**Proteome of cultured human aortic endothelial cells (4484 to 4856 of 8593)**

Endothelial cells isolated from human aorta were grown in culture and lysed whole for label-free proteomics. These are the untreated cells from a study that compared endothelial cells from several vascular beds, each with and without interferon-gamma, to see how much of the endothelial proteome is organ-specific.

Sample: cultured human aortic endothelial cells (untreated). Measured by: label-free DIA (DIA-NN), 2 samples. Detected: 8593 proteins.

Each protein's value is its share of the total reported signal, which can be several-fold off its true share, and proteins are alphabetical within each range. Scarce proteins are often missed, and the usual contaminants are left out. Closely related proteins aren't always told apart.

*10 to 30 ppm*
{"gene name": "ABCA8", "name": "ABC-type organic anion transporter ABCA8"}
{"gene name": "ABCB6", "name": "ATP-binding cassette sub-family B member 6"}
{"gene name": "ABCD1", "name": "ATP-binding cassette sub-family D member 1"}
{"gene name": "ACSF3", "name": "Malonate--CoA ligase ACSF3, mitochondrial"}
{"gene name": "ADGRL2", "name": "Adhesion G protein-coupled receptor L2"}
{"gene name": "AGAP3", "name": "Arf-GAP with GTPase, ANK repeat and PH domain-containing protein 3"}
{"gene name": "AHCTF1", "name": "Protein ELYS"}
{"gene name": "AHR", "name": "Aryl hydrocarbon receptor"}
{"gene name": "AK6", "name": "Adenylate kinase isoenzyme 6"}
{"gene name": "AKR1B10", "name": "Aldo-keto reductase family 1 member B10"}
{"gene name": "ALG11", "name": "GDP-Man:Man(3)GlcNAc(2)-PP-Dol alpha-1,2-mannosyltransferase"}
{"gene name": "ALG8", "name": "Dolichyl pyrophosphate Glc1Man9GlcNAc2 alpha-1,3-glucosyltransferase"}
{"gene name": "ALG9", "name": "Alpha-1,2-mannosyltransferase ALG9"}
{"gene name": "ALKBH5", "name": "RNA demethylase ALKBH5"}
{"gene name": "AMN1", "name": "Protein AMN1 homolog"}
{"gene name": "ANAPC1", "name": "Anaphase-promoting complex subunit 1"}
{"gene name": "ANKHD1", "name": "Ankyrin repeat and KH domain-containing protein 1"}
{"gene name": "ANKLE2", "name": "Ankyrin repeat and LEM domain-containing protein 2"}
{"gene name": "ANKS1A", "name": "Ankyrin repeat and SAM domain-containing protein 1A"}
{"gene name": "AP4M1", "name": "AP-4 complex subunit mu-1"}
{"gene name": "APAF1", "name": "Apoptotic protease-activating factor 1"}
{"gene name": "ARHGEF18", "name": "Rho guanine nucleotide exchange factor 18"}
{"gene name": "ARHGEF28", "name": "Rho guanine nucleotide exchange factor 28"}
{"gene name": "ARMCX2", "name": "Armadillo repeat-containing X-linked protein 2"}
{"gene name": "ARR3", "name": "Arrestin-C"}
{"gene name": "ASAP1", "name": "Arf-GAP with SH3 domain, ANK repeat and PH domain-containing protein 1"}
{"gene name": "ASCC1", "name": "Activating signal cointegrator 1 complex subunit 1"}
{"gene name": "ASRGL1", "name": "Isoaspartyl peptidase/L-asparaginase"}
{"gene name": "ATG101", "name": "Autophagy-related protein 101"}
{"gene name": "ATN1", "name": "Atrophin-1"}
{"gene name": "ATP11C", "name": "Phospholipid-transporting ATPase IG"}
{"gene name": "ATP8B1", "name": "Phospholipid-transporting ATPase IC"}
{"gene name": "ATP9A", "name": "Probable phospholipid-transporting ATPase IIA"}
{"gene name": "ATRAID", "name": "All-trans retinoic acid-induced differentiation factor"}
{"gene name": "ATRX", "name": "Transcriptional regulator ATRX"}
{"gene name": "B3GALT6", "name": "Beta-1,3-galactosyltransferase 6"}
{"gene name": "B3GLCT", "name": "Beta-1,3-glucosyltransferase"}
{"gene name": "B3GNT2", "name": "N-acetyllactosaminide beta-1,3-N-acetylglucosaminyltransferase 2"}
{"gene name": "BACE2", "name": "Beta-secretase 2"}
{"gene name": "BAIAP2", "name": "BAR/IMD domain-containing adapter protein 2"}
{"gene name": "BECN1", "name": "Beclin-1"}
{"gene name": "BMP2K", "name": "BMP-2-inducible protein kinase"}
{"gene name": "BTAF1", "name": "TATA-binding protein-associated factor 172"}
{"gene name": "C1GALT1", "name": "Glycoprotein-N-acetylgalactosamine 3-beta-galactosyltransferase 1"}
{"gene name": "CAMK2B/CAMK2G", "name": "Calcium/calmodulin-dependent protein kinase type II subunit beta"}
{"gene name": "CAMLG", "name": "Guided entry of tail-anchored proteins factor CAMLG"}
{"gene name": "CANT1", "name": "Soluble calcium-activated nucleotidase 1"}
{"gene name": "CARD11", "name": "Caspase recruitment domain-containing protein 11"}
{"gene name": "CARD6", "name": "Caspase recruitment domain-containing protein 6"}
{"gene name": "CASK", "name": "Peripheral plasma membrane protein CASK"}
{"gene name": "CELF2", "name": "CUGBP Elav-like family member 2"}
{"gene name": "CEP112", "name": "Centrosomal protein of 112 kDa"}
{"gene name": "CHD1", "name": "Chromodomain-helicase-DNA-binding protein 1"}
{"gene name": "CHMP7", "name": "Charged multivesicular body protein 7"}
{"gene name": "CHUK", "name": "Inhibitor of nuclear factor kappa-B kinase subunit alpha"}
{"gene name": "CKS1B", "name": "Cyclin-dependent kinases regulatory subunit 1"}
{"gene name": "CLDN5", "name": "Claudin-5"}
{"gene name": "CLP1", "name": "Polyribonucleotide 5'-hydroxyl-kinase Clp1"}
{"gene name": "CMIP", "name": "C-Maf-inducing protein"}
{"gene name": "CMTR1", "name": "Cap-specific mRNA (nucleoside-2'-O-)-methyltransferase 1"}
{"gene name": "CNOT6L", "name": "CCR4-NOT transcription complex subunit 6-like"}
{"gene name": "CNTNAP3", "name": "Contactin-associated protein-like 3"}
{"gene name": "COG3", "name": "Conserved oligomeric Golgi complex subunit 3"}
{"gene name": "COG8", "name": "Conserved oligomeric Golgi complex subunit 8"}
{"gene name": "COIL", "name": "Coilin"}
{"gene name": "COL3A1", "name": "Collagen alpha-1(III) chain"}
{"gene name": "CORO1A", "name": "Coronin-1A"}
{"gene name": "CTU1", "name": "Cytoplasmic tRNA 2-thiolation protein 1"}
{"gene name": "CWC15", "name": "Spliceosome-associated protein CWC15 homolog"}
{"gene name": "CXorf38", "name": "Uncharacterized protein CXorf38"}
{"gene name": "CYBA", "name": "Cytochrome b-245 light chain"}
{"gene name": "CYHR1", "name": "Cysteine and histidine-rich protein 1"}
{"gene name": "CYP20A1", "name": "Cytochrome P450 20A1"}
{"gene name": "DCAF16", "name": "DDB1- and CUL4-associated factor 16"}
{"gene name": "DCBLD1", "name": "Discoidin, CUB and LCCL domain-containing protein 1"}
{"gene name": "DCBLD2", "name": "Discoidin, CUB and LCCL domain-containing protein 2"}
{"gene name": "DDX20", "name": "Probable ATP-dependent RNA helicase DDX20"}
{"gene name": "DDX28", "name": "Probable ATP-dependent RNA helicase DDX28"}
{"gene name": "DDX41", "name": "Probable ATP-dependent RNA helicase DDX41"}
{"gene name": "DDX49", "name": "Probable ATP-dependent RNA helicase DDX49"}
{"gene name": "DDX51", "name": "ATP-dependent RNA helicase DDX51"}
{"gene name": "DHODH", "name": "Dihydroorotate dehydrogenase (quinone), mitochondrial"}
{"gene name": "DHX40", "name": "Probable ATP-dependent RNA helicase DHX40"}
{"gene name": "DIPK2A", "name": "Divergent protein kinase domain 2A"}
{"gene name": "DLC1", "name": "Rho GTPase-activating protein 7"}
{"gene name": "DNAJB14", "name": "DnaJ homolog subfamily B member 14"}
{"gene name": "DNAJC5", "name": "DnaJ homolog subfamily C member 5"}
{"gene name": "DTNBP1", "name": "Dysbindin"}
{"gene name": "DYRK1A", "name": "Dual specificity tyrosine-phosphorylation-regulated kinase 1A"}
{"gene name": "E2F4", "name": "Transcription factor E2F4"}
{"gene name": "EHMT1", "name": "Histone-lysine N-methyltransferase EHMT1"}
{"gene name": "EIF1AD", "name": "Probable RNA-binding protein EIF1AD"}
{"gene name": "EIF2AK4", "name": "eIF-2-alpha kinase GCN2"}
{"gene name": "EIPR1", "name": "EARP and GARP complex-interacting protein 1"}
{"gene name": "ELF2", "name": "ETS-related transcription factor Elf-2"}
{"gene name": "ELL", "name": "RNA polymerase II elongation factor ELL"}
{"gene name": "ELMOD2", "name": "ELMO domain-containing protein 2"}
{"gene name": "EP400", "name": "E1A-binding protein p400"}
{"gene name": "EPB41", "name": "Protein 4.1"}
{"gene name": "EPB41L1", "name": "Band 4.1-like protein 1"}
{"gene name": "ERAL1", "name": "GTPase Era, mitochondrial"}
{"gene name": "ERCC5", "name": "DNA excision repair protein ERCC-5"}
{"gene name": "ERCC6L", "name": "DNA excision repair protein ERCC-6-like"}
{"gene name": "ERI1", "name": "3'-5' exoribonuclease 1"}
{"gene name": "EXD2", "name": "Exonuclease 3'-5' domain-containing protein 2"}
{"gene name": "EXTL2", "name": "Exostosin-like 2"}
{"gene name": "FADS1", "name": "Acyl-CoA (8-3)-desaturase"}
{"gene name": "FADS2", "name": "Acyl-CoA 6-desaturase"}
{"gene name": "FAM118B", "name": "Protein FAM118B"}
{"gene name": "FAM171A2", "name": "Protein FAM171A2"}
{"gene name": "FAM32A", "name": "Protein FAM32A"}
{"gene name": "FAM91A1", "name": "Protein FAM91A1"}
{"gene name": "FAR2", "name": "Fatty acyl-CoA reductase 2"}
{"gene name": "FARP1", "name": "FERM, ARHGEF and pleckstrin domain-containing protein 1"}
{"gene name": "FAS", "name": "Tumor necrosis factor receptor superfamily member 6"}
{"gene name": "FASTKD5", "name": "FAST kinase domain-containing protein 5, mitochondrial"}
{"gene name": "FBXL8", "name": "F-box/LRR-repeat protein 8"}
{"gene name": "FBXO30", "name": "F-box only protein 30"}
{"gene name": "FCF1", "name": "rRNA-processing protein FCF1 homolog"}
{"gene name": "FCHO2", "name": "F-BAR domain only protein 2"}
{"gene name": "FDFT1", "name": "Squalene synthase"}
{"gene name": "FSD1", "name": "Fibronectin type III and SPRY domain-containing protein 1"}
{"gene name": "FTL", "name": "Ferritin light chain"}
{"gene name": "FYN", "name": "Tyrosine-protein kinase Fyn"}
{"gene name": "FZD6", "name": "Frizzled-6"}
{"gene name": "GALT", "name": "Galactose-1-phosphate uridylyltransferase"}
{"gene name": "GBA2", "name": "Non-lysosomal glucosylceramidase"}
{"gene name": "GCFC2", "name": "Intron Large complex component GCFC2"}
{"gene name": "GEMIN4", "name": "Gem-associated protein 4"}
{"gene name": "GFER", "name": "FAD-linked sulfhydryl oxidase ALR"}
{"gene name": "GK", "name": "Glycerol kinase"}
{"gene name": "GMFG", "name": "Glia maturation factor gamma"}
{"gene name": "GPSM1", "name": "G-protein-signaling modulator 1"}
{"gene name": "GPX7", "name": "Glutathione peroxidase 7"}
{"gene name": "GRK5", "name": "G protein-coupled receptor kinase 5"}
{"gene name": "GTF2H2/GTF2H2C", "name": "General transcription factor IIH subunit 2"}
{"gene name": "GTF3C3", "name": "General transcription factor 3C polypeptide 3"}
{"gene name": "GXYLT1", "name": "Glucoside xylosyltransferase 1"}
{"gene name": "HAPLN3", "name": "Hyaluronan and proteoglycan link protein 3"}
{"gene name": "HECW2", "name": "E3 ubiquitin-protein ligase HECW2"}
{"gene name": "HLA-E", "name": "HLA class I histocompatibility antigen, alpha chain E"}
{"gene name": "HLTF", "name": "Helicase-like transcription factor"}
{"gene name": "HPF1", "name": "Histone PARylation factor 1"}
{"gene name": "HPS6", "name": "BLOC-2 complex member HPS6"}
{"gene name": "HSF1", "name": "Heat shock factor protein 1"}
{"gene name": "IFRD2", "name": "Interferon-related developmental regulator 2"}
{"gene name": "IFT22", "name": "Intraflagellar transport protein 22 homolog"}
{"gene name": "IGFBP2", "name": "Insulin-like growth factor-binding protein 2"}
{"gene name": "ITCH", "name": "E3 ubiquitin-protein ligase Itchy homolog"}
{"gene name": "JUN", "name": "Transcription factor Jun"}
{"gene name": "KANK1", "name": "KN motif and ankyrin repeat domain-containing protein 1"}
{"gene name": "KANK2", "name": "KN motif and ankyrin repeat domain-containing protein 2"}
{"gene name": "KATNAL1", "name": "Katanin p60 ATPase-containing subunit A-like 1"}
{"gene name": "KCTD10", "name": "BTB/POZ domain-containing adapter for CUL3-mediated RhoA degradation protein 3"}
{"gene name": "KDM2A", "name": "Lysine-specific demethylase 2A"}
{"gene name": "KIRREL1", "name": "Kin of IRRE-like protein 1"}
{"gene name": "KLC2", "name": "Kinesin light chain 2"}
{"gene name": "LACTB2", "name": "Endoribonuclease LACTB2"}
{"gene name": "LAGE3", "name": "EKC/KEOPS complex subunit LAGE3"}
{"gene name": "LAMTOR4", "name": "Ragulator complex protein LAMTOR4"}
{"gene name": "LEO1", "name": "RNA polymerase-associated protein LEO1"}
{"gene name": "LHFPL2", "name": "LHFPL tetraspan subfamily member 2 protein"}
{"gene name": "LIMCH1", "name": "LIM and calponin homology domains-containing protein 1"}
{"gene name": "LIMD1", "name": "LIM domain-containing protein 1"}
{"gene name": "LIMK2", "name": "LIM domain kinase 2"}
{"gene name": "LIX1L", "name": "LIX1-like protein"}
{"gene name": "LONP2", "name": "Lon protease homolog 2, peroxisomal"}
{"gene name": "LRRC20", "name": "Leucine-rich repeat-containing protein 20"}
{"gene name": "LRWD1", "name": "Leucine-rich repeat and WD repeat-containing protein 1"}
{"gene name": "LTBP3", "name": "Latent-transforming growth factor beta-binding protein 3"}
{"gene name": "LTBP4", "name": "Latent-transforming growth factor beta-binding protein 4"}
{"gene name": "LTV1", "name": "Protein LTV1 homolog"}
{"gene name": "LYRM4", "name": "LYR motif-containing protein 4"}
{"gene name": "LYRM7", "name": "Complex III assembly factor LYRM7"}
{"gene name": "LYVE1", "name": "Lymphatic vessel endothelial hyaluronic acid receptor 1"}
{"gene name": "MACO1", "name": "Macoilin"}
{"gene name": "MAFF", "name": "Transcription factor MafF"}
{"gene name": "MAN1A2", "name": "Mannosyl-oligosaccharide 1,2-alpha-mannosidase IB"}
{"gene name": "MANBA", "name": "Beta-mannosidase"}
{"gene name": "MAP3K3", "name": "Mitogen-activated protein kinase kinase kinase 3"}
{"gene name": "MAP7D3", "name": "MAP7 domain-containing protein 3"}
{"gene name": "MCL1", "name": "Induced myeloid leukemia cell differentiation protein Mcl-1"}
{"gene name": "MECP2", "name": "Methyl-CpG-binding protein 2"}
{"gene name": "MED1", "name": "Mediator of RNA polymerase II transcription subunit 1"}
{"gene name": "MED17", "name": "Mediator of RNA polymerase II transcription subunit 17"}
{"gene name": "MED18", "name": "Mediator of RNA polymerase II transcription subunit 18"}
{"gene name": "MED24", "name": "Mediator of RNA polymerase II transcription subunit 24"}
{"gene name": "METAP2", "name": "Methionine aminopeptidase 2"}
{"gene name": "METTL3", "name": "N(6)-adenosine-methyltransferase catalytic subunit METTL3"}
{"gene name": "MICU1", "name": "Calcium uptake protein 1, mitochondrial"}
{"gene name": "MIER1", "name": "Mesoderm induction early response protein 1"}
{"gene name": "MMTAG2", "name": "Multiple myeloma tumor-associated protein 2"}
{"gene name": "MOCS3", "name": "Adenylyltransferase and sulfurtransferase MOCS3"}
{"gene name": "MORC2", "name": "ATPase MORC2"}
{"gene name": "MORF4L1", "name": "Mortality factor 4-like protein 1"}
{"gene name": "MRFAP1", "name": "MORF4 family-associated protein 1"}
{"gene name": "MRPL48", "name": "Large ribosomal subunit protein mL48"}
{"gene name": "MRTFB", "name": "Myocardin-related transcription factor B"}
{"gene name": "MTFR1L", "name": "Mitochondrial fission regulator 1-like"}
{"gene name": "MTG1", "name": "Mitochondrial ribosome-associated GTPase 1"}
{"gene name": "MTIF2", "name": "Translation initiation factor IF-2, mitochondrial"}
{"gene name": "MTPAP", "name": "Poly(A) RNA polymerase, mitochondrial"}
{"gene name": "MXRA7", "name": "Matrix-remodeling-associated protein 7"}
{"gene name": "MYL6B", "name": "Myosin light chain 6B"}
{"gene name": "MYO10", "name": "Unconventional myosin-X"}
{"gene name": "MYO18A", "name": "Unconventional myosin-XVIIIa"}
{"gene name": "MZT2B/MZT2A", "name": "Mitotic-spindle organizing protein 2B"}
{"gene name": "N4BP3", "name": "NEDD4-binding protein 3"}
{"gene name": "NAA16", "name": "N-alpha-acetyltransferase 16, NatA auxiliary subunit"}
{"gene name": "NAA30", "name": "N-alpha-acetyltransferase 30"}
{"gene name": "NAA40", "name": "N-alpha-acetyltransferase 40"}
{"gene name": "NCOA1", "name": "Nuclear receptor coactivator 1"}
{"gene name": "NDE1", "name": "Nuclear distribution protein nudE homolog 1"}
{"gene name": "NF1", "name": "Neurofibromin"}
{"gene name": "NGDN", "name": "Neuroguidin"}
{"gene name": "NGLY1", "name": "Peptide-N(4)-(N-acetyl-beta-glucosaminyl)asparagine amidase"}
{"gene name": "NIF3L1", "name": "NIF3-like protein 1"}
{"gene name": "NISCH", "name": "Nischarin"}
{"gene name": "NKIRAS2", "name": "NF-kappa-B inhibitor-interacting Ras-like protein 2"}
{"gene name": "NMRAL1", "name": "NmrA-like family domain-containing protein 1"}
{"gene name": "NRBF2", "name": "Nuclear receptor-binding factor 2"}
{"gene name": "NT5C3A", "name": "Cytosolic 5'-nucleotidase 3A"}
{"gene name": "NUDT16L1", "name": "Tudor-interacting repair regulator protein"}
{"gene name": "NUMBL", "name": "Numb-like protein"}
{"gene name": "OCRL", "name": "Inositol polyphosphate 5-phosphatase OCRL"}
{"gene name": "OGFOD1", "name": "Prolyl 3-hydroxylase OGFOD1"}
{"gene name": "PACSIN3", "name": "Protein kinase C and casein kinase substrate in neurons protein 3"}
{"gene name": "PALD1", "name": "Paladin"}
{"gene name": "PARP14", "name": "Protein mono-ADP-ribosyltransferase PARP14"}
{"gene name": "PATL1", "name": "Protein PAT1 homolog 1"}
{"gene name": "PCYOX1L", "name": "Prenylcysteine oxidase 1-like"}
{"gene name": "PDZD11", "name": "PDZ domain-containing protein 11"}
{"gene name": "PGAP6", "name": "Post-GPI attachment to proteins factor 6"}
{"gene name": "PIP4K2B", "name": "Phosphatidylinositol 5-phosphate 4-kinase type-2 beta"}
{"gene name": "PITPNC1", "name": "Cytoplasmic phosphatidylinositol transfer protein 1"}
{"gene name": "PKN3", "name": "Serine/threonine-protein kinase N3"}
{"gene name": "PLCD3", "name": "1-phosphatidylinositol 4,5-bisphosphate phosphodiesterase delta-3"}
{"gene name": "PLD2", "name": "Phospholipase D2"}
{"gene name": "PLEKHG1", "name": "Pleckstrin homology domain-containing family G member 1"}
{"gene name": "PNISR", "name": "Arginine/serine-rich protein PNISR"}
{"gene name": "POLR1B", "name": "DNA-directed RNA polymerase I subunit RPA2"}
{"gene name": "POLR1E", "name": "DNA-directed RNA polymerase I subunit RPA49"}
{"gene name": "POLR2J", "name": "DNA-directed RNA polymerase II subunit RPB11-a"}
{"gene name": "POLR3A", "name": "DNA-directed RNA polymerase III subunit RPC1"}
{"gene name": "POLR3C", "name": "DNA-directed RNA polymerase III subunit RPC3"}
{"gene name": "POP7", "name": "Ribonuclease P protein subunit p20"}
{"gene name": "PPCDC", "name": "Phosphopantothenoylcysteine decarboxylase"}
{"gene name": "PPFIA1", "name": "Liprin-alpha-1"}
{"gene name": "PPP1R16B", "name": "Protein phosphatase 1 regulatory inhibitor subunit 16B"}
{"gene name": "PPP1R21", "name": "Protein phosphatase 1 regulatory subunit 21"}
{"gene name": "PPP2R1B", "name": "Serine/threonine-protein phosphatase 2A 65 kDa regulatory subunit A beta isoform"}
{"gene name": "PRCC", "name": "Proline-rich protein PRCC"}
{"gene name": "PRKAB1", "name": "5'-AMP-activated protein kinase subunit beta-1"}
{"gene name": "PRKD3", "name": "Serine/threonine-protein kinase D3"}
{"gene name": "PRMT3", "name": "Protein arginine N-methyltransferase 3"}
{"gene name": "PRORP", "name": "Mitochondrial ribonuclease P catalytic subunit"}
{"gene name": "PSTPIP2", "name": "Proline-serine-threonine phosphatase-interacting protein 2"}
{"gene name": "PTPN9", "name": "Tyrosine-protein phosphatase non-receptor type 9"}
{"gene name": "PUM2", "name": "Pumilio homolog 2"}
{"gene name": "QSOX1", "name": "Sulfhydryl oxidase 1"}
{"gene name": "R3HCC1", "name": "R3H and coiled-coil domain-containing protein 1"}
{"gene name": "RAB22A", "name": "Ras-related protein Rab-22A"}
{"gene name": "RAB4B", "name": "Ras-related protein Rab-4B"}
{"gene name": "RABEPK", "name": "Rab9 effector protein with kelch motifs"}
{"gene name": "RABGAP1L", "name": "Rab GTPase-activating protein 1-like"}
{"gene name": "RAF1", "name": "RAF proto-oncogene serine/threonine-protein kinase"}
{"gene name": "RAI1", "name": "Retinoic acid-induced protein 1"}
{"gene name": "RBBP6", "name": "E3 ubiquitin-protein ligase RBBP6"}
{"gene name": "RBM19", "name": "Probable RNA-binding protein 19"}
{"gene name": "RBM33", "name": "RNA-binding protein 33"}
{"gene name": "RBM7", "name": "RNA-binding protein 7"}
{"gene name": "RBPMS", "name": "RNA-binding protein with multiple splicing"}
{"gene name": "RGS19", "name": "Regulator of G-protein signaling 19"}
{"gene name": "RIN2", "name": "Ras and Rab interactor 2"}
{"gene name": "RIN3", "name": "Ras and Rab interactor 3"}
{"gene name": "RNASET2", "name": "Ribonuclease T2"}
{"gene name": "RNF114", "name": "E3 ubiquitin-protein ligase RNF114"}
{"gene name": "RNF149", "name": "E3 ubiquitin-protein ligase RNF149"}
{"gene name": "ROBO4", "name": "Roundabout homolog 4"}
{"gene name": "SACS", "name": "Sacsin"}
{"gene name": "SAMD1", "name": "Sterile alpha motif domain-containing protein 1"}
{"gene name": "SBNO1", "name": "Protein strawberry notch homolog 1"}
{"gene name": "SCFD2", "name": "Sec1 family domain-containing protein 2"}
{"gene name": "SCRN3", "name": "Secernin-3"}
{"gene name": "SDHAF2", "name": "Succinate dehydrogenase assembly factor 2, mitochondrial"}
{"gene name": "SEC22A", "name": "Vesicle-trafficking protein SEC22a"}
{"gene name": "SEPHS2", "name": "Selenide, water dikinase 2"}
{"gene name": "SERINC3", "name": "Serine incorporator 3"}
{"gene name": "SH2D3C", "name": "SH2 domain-containing protein 3C"}
{"gene name": "SIRT5", "name": "NAD-dependent protein deacylase sirtuin-5, mitochondrial"}
{"gene name": "SLC35E1", "name": "Solute carrier family 35 member E1"}
{"gene name": "SLC38A2", "name": "Sodium-coupled neutral amino acid symporter 2"}
{"gene name": "SLC4A2", "name": "Anion exchange protein 2"}
{"gene name": "SLC66A3", "name": "Solute carrier family 66 member 3"}
{"gene name": "SMAD2", "name": "Mothers against decapentaplegic homolog 2"}
{"gene name": "SMAP2", "name": "Stromal membrane-associated protein 2"}
{"gene name": "SMARCA2", "name": "SWI/SNF-related matrix-associated actin-dependent regulator of chromatin subfamily A member 2"}
{"gene name": "SMARCAD1", "name": "SWI/SNF-related matrix-associated actin-dependent regulator of chromatin subfamily A containing DEAD/H box 1"}
{"gene name": "SNAP47", "name": "Synaptosomal-associated protein 47"}
{"gene name": "SPATA20", "name": "Spermatogenesis-associated protein 20"}
{"gene name": "SPG7", "name": "Mitochondrial inner membrane m-AAA protease component paraplegin"}
{"gene name": "SPOUT1", "name": "28S rRNA (uridine-N(3))-methyltransferase"}
{"gene name": "SRBD1", "name": "S1 RNA-binding domain-containing protein 1"}
{"gene name": "SRCAP", "name": "Helicase SRCAP"}
{"gene name": "SSH3", "name": "Protein phosphatase Slingshot homolog 3"}
{"gene name": "SSNA1", "name": "Microtubule nucleation factor SSNA1"}
{"gene name": "ST3GAL6", "name": "Type 2 lactosamine alpha-2,3-sialyltransferase"}
{"gene name": "STK26", "name": "Serine/threonine-protein kinase 26"}
{"gene name": "STX10", "name": "Syntaxin-10"}
{"gene name": "STX16", "name": "Syntaxin-16"}
{"gene name": "SUGP1", "name": "SURP and G-patch domain-containing protein 1"}
{"gene name": "SUGP2", "name": "SURP and G-patch domain-containing protein 2"}
{"gene name": "SUMO2", "name": "Small ubiquitin-related modifier 2"}
{"gene name": "SYNRG", "name": "Synergin gamma"}
{"gene name": "TACC2", "name": "Transforming acidic coiled-coil-containing protein 2"}
{"gene name": "TBC1D23", "name": "TBC1 domain family member 23"}
{"gene name": "TBL1X/TBL1Y/TBL1XR1", "name": "F-box-like/WD repeat-containing protein TBL1X"}
{"gene name": "TCP11L1", "name": "T-complex protein 11-like protein 1"}
{"gene name": "TDP1", "name": "Tyrosyl-DNA phosphodiesterase 1"}
{"gene name": "TECPR1", "name": "Tectonin beta-propeller repeat-containing protein 1"}
{"gene name": "TERF2IP", "name": "Telomeric repeat-binding factor 2-interacting protein 1"}
{"gene name": "TFCP2", "name": "Alpha-globin transcription factor CP2"}
{"gene name": "TGFBRAP1", "name": "Transforming growth factor-beta receptor-associated protein 1"}
{"gene name": "TMEM104", "name": "Transmembrane protein 104"}
{"gene name": "TMEM245", "name": "Transmembrane protein 245"}
{"gene name": "TNIK", "name": "TRAF2 and NCK-interacting protein kinase"}
{"gene name": "TOR2A", "name": "Torsin-2A"}
{"gene name": "TP53BP2", "name": "Apoptosis-stimulating of p53 protein 2"}
{"gene name": "TPBG", "name": "Trophoblast glycoprotein"}
{"gene name": "TRABD", "name": "TraB domain-containing protein"}
{"gene name": "TRAPPC11", "name": "Trafficking protein particle complex subunit 11"}
{"gene name": "TRIM56", "name": "E3 ubiquitin-protein ligase TRIM56"}
{"gene name": "TRIO", "name": "Triple functional domain protein"}
{"gene name": "TRMT1L", "name": "tRNA (guanine(27)-N(2))-dimethyltransferase"}
{"gene name": "TRUB1", "name": "Pseudouridylate synthase TRUB1"}
{"gene name": "TSEN15", "name": "tRNA-splicing endonuclease subunit Sen15"}
{"gene name": "TSR2", "name": "Pre-rRNA-processing protein TSR2 homolog"}
{"gene name": "TTC27", "name": "Tetratricopeptide repeat protein 27"}
{"gene name": "TUBB8", "name": "Tubulin beta-8 chain"}
{"gene name": "TUBGCP3", "name": "Gamma-tubulin complex component 3"}
{"gene name": "TVP23B", "name": "Golgi apparatus membrane protein TVP23 homolog B"}
{"gene name": "TWSG1", "name": "Twisted gastrulation protein homolog 1"}
{"gene name": "TXNDC15", "name": "Thioredoxin domain-containing protein 15"}
{"gene name": "TYK2", "name": "Non-receptor tyrosine-protein kinase TYK2"}
{"gene name": "UBA7", "name": "Ubiquitin-like modifier-activating enzyme 7"}
{"gene name": "UBASH3B", "name": "Ubiquitin-associated and SH3 domain-containing protein B"}
{"gene name": "UBE2B", "name": "Ubiquitin-conjugating enzyme E2 B"}
{"gene name": "UBIAD1", "name": "UbiA prenyltransferase domain-containing protein 1"}
{"gene name": "UBL7", "name": "Ubiquitin-like protein 7"}
{"gene name": "UGGT2", "name": "UDP-glucose:glycoprotein glucosyltransferase 2"}
{"gene name": "ULK3", "name": "Serine/threonine-protein kinase ULK3"}
{"gene name": "USP12/USP46", "name": "Ubiquitin carboxyl-terminal hydrolase 12"}
{"gene name": "UTP25", "name": "U3 small nucleolar RNA-associated protein 25 homolog"}
{"gene name": "UTP3", "name": "Something about silencing protein 10"}
{"gene name": "VMA22", "name": "Vacuolar ATPase assembly protein VMA22"}
{"gene name": "VPS13A", "name": "Intermembrane lipid transfer protein VPS13A"}
{"gene name": "VPS37B", "name": "Vacuolar protein sorting-associated protein 37B"}
{"gene name": "WDHD1", "name": "WD repeat and HMG-box DNA-binding protein 1"}
{"gene name": "WDR11", "name": "WD repeat-containing protein 11"}
{"gene name": "WDR46", "name": "WD repeat-containing protein 46"}
{"gene name": "WIPF1", "name": "WAS/WASL-interacting protein family member 1"}
{"gene name": "WIPI2", "name": "WD repeat domain phosphoinositide-interacting protein 2"}
{"gene name": "WTAP", "name": "Pre-mRNA-splicing regulator WTAP"}
{"gene name": "XPC", "name": "DNA repair protein complementing XP-C cells"}
{"gene name": "ZC3H11A", "name": "Zinc finger CCCH domain-containing protein 11A"}
{"gene name": "ZC3H18", "name": "Zinc finger CCCH domain-containing protein 18"}
{"gene name": "ZC3H4", "name": "Zinc finger CCCH domain-containing protein 4"}
{"gene name": "ZC3H7A", "name": "Zinc finger CCCH domain-containing protein 7A"}
{"gene name": "ZCCHC3", "name": "Zinc finger CCHC domain-containing protein 3"}
{"gene name": "ZMAT2", "name": "Zinc finger matrin-type protein 2"}
{"gene name": "ZNF22", "name": "Zinc finger protein 22"}
{"gene name": "ZNHIT2", "name": "Zinc finger HIT domain-containing protein 2"}
{"gene name": "ZWILCH", "name": "Protein zwilch homolog"}